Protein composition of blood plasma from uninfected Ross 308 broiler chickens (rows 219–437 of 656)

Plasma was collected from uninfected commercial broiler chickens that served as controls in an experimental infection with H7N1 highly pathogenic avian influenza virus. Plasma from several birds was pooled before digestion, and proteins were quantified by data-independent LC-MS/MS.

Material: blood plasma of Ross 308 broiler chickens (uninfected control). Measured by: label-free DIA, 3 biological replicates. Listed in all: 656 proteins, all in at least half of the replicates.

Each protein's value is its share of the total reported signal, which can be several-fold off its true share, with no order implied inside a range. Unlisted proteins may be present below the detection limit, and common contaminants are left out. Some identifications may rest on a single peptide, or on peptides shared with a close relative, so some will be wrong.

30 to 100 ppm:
- A0A8V0X2C5 – Neutral alpha-glucosidase AB
- ABI3BP – ABI family member 3 binding protein
- ADH1 – Alcohol dehydrogenase 1
- amy – Alpha-amylase
- C1QC – Complement C1q C chain
- CDH11 – Cadherin-11
- CDH2 – Cadherin-2
- CES1L1 – Carboxylic ester hydrolase
- CETP – Cholesteryl ester transfer protein
- CKB – Creatine kinase B-type
- COL5A1 – Collagen type V alpha 1 chain
- CPN1 – Carboxypeptidase N subunit 1
- CTBS – Chitobiase
- DSC1 – Cadherin domain-containing protein
- DSG2 – Desmoglein 2
- EEF1A – Elongation factor 1-alpha 1
- FABP4 – Fatty acid-binding protein, adipocyte
- FAP – Fibroblast activation protein alpha
- FBP1 – Fructose-1,6-bisphosphatase 1
- FTH – Ferritin heavy chain
- GDI1 – Rab GDP dissociation inhibitor
- GPD1 – Glycerol-3-phosphate dehydrogenase
- GPX1 – glutathione peroxidase
- H4-I/H4-VIII – Histone H4
- HABP2 – Hyaluronan binding protein 2
- HEG1 – Heart development protein with EGF like domains 1
- HEPH – ferroxidase
- LCP1 – Lymphocyte cytosolic protein 1
- LOC428593 – Plasminogen
- LTA4H – Leukotriene A4 hydrolase
- MYOC – Myocilin
- OGN – Mimecan
- P09207 – Tubulin beta-6 chain
- P09244 – Tubulin beta-7 chain
- P28318 – Protein MRP-126
- PGM1 – Phosphoglucomutase-1
- PIGR – Polymeric immunoglobulin receptor
- PLXNB2 – Plexin B2
- PRDX6 – Peroxiredoxin-6
- PSAP – Prosaposin
- PTGDS – Prostaglandin-H2 D-isomerase
- Q90610 – Neogenin
- SPP1 – Secreted phosphoprotein 1
- TIMP2 – Metalloproteinase inhibitor 2
- TINAG – Tubulointerstitial nephritis antigen
- TUBA5 – Tubulin alpha chain
- UGDH – UDP-glucose 6-dehydrogenase
- VASN – Vasorin

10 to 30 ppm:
- A0A1D5PL70 – Melanoma cell adhesion molecule
- A0A8V0XAD3 – Ig-like domain-containing protein
- A0A8V0XDT2 – Ig-like domain-containing protein
- A0A8V0XKX6 – Ig-like domain-containing protein
- A0A8V0YTD1 – Coagulation factor VIII
- A0A8V1A3B5 – Ig-like domain-containing protein
- ACAT2 – acetyl-CoA C-acetyltransferase
- ADAM9L – Disintegrin and metalloproteinase domain-containing protein 9
- ADGRG6 – Adhesion G protein-coupled receptor G6
- ADSL – Adenylosuccinate lyase
- AKR1B1 – Aldo-keto reductase family 1 member B1
- ALDH9A1 – 4-trimethylaminobutyraldehyde dehydrogenase
- ALDOB – Fructose-bisphosphate aldolase B
- ALPL – Alkaline phosphatase
- ANGPTL3 – Angiopoietin like 3
- ANP32A – Acidic leucine-rich nuclear phosphoprotein 32 family member
- APOA5 – Apolipoprotein A-V
- APP – Amyloid-beta A4 protein
- ARL5A – ADP ribosylation factor like GTPase 5A
- ATIC – Bifunctional purine biosynthesis protein ATIC
- B4GALT1 – Beta-1,4-galactosyltransferase
- BCAT1 – Branched-chain-amino-acid aminotransferase
- BHMT2 – Hcy-binding domain-containing protein
- BLB2 – Major histocompatibility complex class II beta chain BLB2, (similar to HLA class II, D beta chain)
- C1QA – Complement C1q subcomponent subunit A
- CADM1 – Cell adhesion molecule 1
- CALR – Calreticulin
- CDH13 – Cadherin-13
- CES1L2 – Carboxylic ester hydrolase
- CHGA – Chromogranin-A
- CHIA – chitinase
- COL15A1 – Thrombospondin-like N-terminal domain-containing protein
- COL3A1 – Collagen type III alpha 1 chain
- COL9A2 – Collagen alpha-2(IX) chain
- CREG1 – Cellular repressor of E1A stimulateds 1
- CSF1R – receptor protein-tyrosine kinase
- CTHRC1 – Collagen triple helix repeat containing 1
- CTSA – Cathepsin A
- DAG1 – Dystroglycan 1
- DCN – Decorin
- DMP1 – Integrin binding sialoprotein
- DSTN – Destrin
- EEF2 – Elongation factor 2
- EMILIN3 – Elastin microfibril interfacer 3
- ENPP3 – Ectonucleotide pyrophosphatase/phosphodiesterase 3
- F1NSM7 – Ovocleidin-116
- FABP3 – Fatty acid-binding protein, heart
- FASN – Fatty acid synthase
- FBLN2 – Fibulin 2
- FDPS – Farnesyl pyrophosphate synthase
- FMOD – Fibromodulin
- GGH – folate gamma-glutamyl hydrolase
- GLB1 – Beta-galactosidase
- GNPTG – N-acetylglucosamine-1-phosphate transferase gamma subunit
- GOT1 – Aspartate aminotransferase, cytoplasmic
- GSTM2 – Glutathione S-transferase 2
- GSTO2 – Glutathione S-transferase omega
- GUCA2B – Guanylate cyclase activator 2B
- H2B-I/H2B-V/H2B-VIII – Histone H2B 1/2/3/4/6
- HDGF – Heparin binding growth factor
- HPGDS – Hematopoietic prostaglandin D synthase
- HSPB1 – Heat shock protein beta-1
- ITGB1 – Integrin beta-1
- ITM2A – Integral membrane protein 2
- KLKB1 – Coagulation factor XI
- LAMB1 – Laminin subunit beta 1
- LDHB – L-lactate dehydrogenase B chain
- LMAN2 – Lectin, mannose binding 2
- LOC101748084 – Uncharacterized protein
- LOC107056270 – BCL2/adenovirus E1B 19 kDa protein-interacting protein 3-like
- LOC415661 – C-factor
- LOC424014 – Methyltransferase type 11 domain-containing protein
- LOC424473 – Reelin domain-containing protein
- LOC426193 – Tetratricopeptide repeat protein 38
- LRG1 – LRRCT domain-containing protein
- MADCAM1 – Ig-like domain-containing protein
- MAN2A1 – Alpha-mannosidase
- MAN2B2 – Alpha-mannosidase
- MASP1 – Mannan binding lectin serine peptidase 1
- MCFD2 – Multiple coagulation factor deficiency 2
- MGAM – P-type domain-containing protein
- MIF – Macrophage migration inhibitory factor
- MIM1 – Myeloid protein 1
- MST1 – Macrophage stimulating 1 (hepatocyte growth factor-like)
- MSTN – Growth/differentiation factor 8
- NID2 – Nidogen 2
- NUTF2 – Nuclear transport factor 2
- O57535 – Nucleoside diphosphate kinase
- OIT3 – Oncoprotein induced transcript 3
- P08288 – Histone H1.11R
- P4HB – Protein disulfide-isomerase
- PDGFRB – receptor protein-tyrosine kinase
- PEPD – Xaa-Pro dipeptidase
- PGA – Pepsin A
- PKLR – Pyruvate kinase
- PLTP – Phospholipid transfer protein
- PMEL – Melanocyte protein PMEL
- PODXL – Podocalyxin
- PPIC – Peptidyl-prolyl cis-trans isomerase
- PROZ – coagulation factor Xa
- PSMA5 – Proteasome subunit alpha type-5
- PSMA7 – Proteasome subunit alpha type
- PSMB1 – Proteasome subunit beta 1
- PSME1 – Proteasome activator complex subunit 1
- PTGES3 – Prostaglandin E synthase 3
- PTMS – Uncharacterized protein
- PTX3 – Pentraxin 3
- RAB15 – RAB15, member RAS oncogene family
- RAB1B – Ras-related protein Rab-1A
- RARRES2 – Retinoic acid receptor responder protein 2
- RNASET2 – Ribonuclease T2
- SAA – Serum amyloid A protein
- SDK2 – Protein sidekick-2
- SELP – p-selectin
- SPINT1 – Uncharacterized protein
- SPON2 – Spondin 2
- SREBF1 – Sterol regulatory element-binding protein 1
- STAB1 – Stabilin 1
- SULT6B1L – Sulfotransferase
- TBCA – Tubulin-specific chaperone A
- TFG – Trafficking from ER to golgi regulator
- THBS2 – Thrombospondin-2
- TMPRSS11D – Peptidase S1 domain-containing protein
- TNN – Tenascin N
- TNX – Tenascin XB
- TUBB4B – Tubulin beta chain
- UBB/RPS27A – Polyubiquitin-B
- VIM – Vimentin
- VPS26A – VPS26, retromer complex component A
- XPC – XPC complex subunit, DNA damage recognition and repair factor
- YWHAE – 14-3-3 protein epsilon
- YWHAQ – 14-3-3 protein theta
- YWHAZ – 14-3-3 protein zeta

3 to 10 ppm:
- ARF4 – ADP-ribosylation factor 4
- C11orf54 – C11orf54 homolog
- CALB2 – Calretinin
- CD109 – CD109 molecule
- CD74 – CD74 molecule
- CHST3 – Carbohydrate sulfotransferase 3
- CNTN1 – Contactin-1
- CTSB – Cathepsin B
- CTTNBP2NL – CTTNBP2 N-terminal like
- EPYC – Epiphycan
- FAT4 – FAT atypical cadherin 4
- FGL1B – Fibrinogen C-terminal domain-containing protein
- FURIN – furin
- HNMT – Histamine N-methyltransferase
- LOC100858131 – DUF4537 domain-containing protein
- LOX – Lysyl oxidase homolog
- LRP1 – Low-density lipoprotein receptor-related protein 1
- marco – Macrophage receptor with collagenous structure
- METRNL – Meteorin-like protein
- NARF – Nuclear prelamin A recognition factor-like protein
- NRP2 – Neuropilin
- NRXN1 – Neurexin-1
- OVSTL – Ovostatin
- P13538 – Myosin heavy chain, skeletal muscle, adult
- PCDH12 – Protocadherin 12
- PDGFRA – Platelet-derived growth factor receptor alpha
- PLOD2 – procollagen-lysine 5-dioxygenase
- PLXDC2 – Plexin domain containing 2
- PLXND1 – Plexin D1
- PTPRK – protein-tyrosine-phosphatase
- Q98919 – Limbic system-associated membrane protein
- QPCT – Glutaminyl-peptide cyclotransferase
- RAN – GTP-binding nuclear protein Ran
- RPLP2 – Large ribosomal subunit protein P2
- S100A6 – Protein S100-A6
- SEMA7A – Semaphorin 7A (John Milton Hagen blood group)
- TKTL1 – Transketolase
- UBE2N – E2 ubiquitin-conjugating enzyme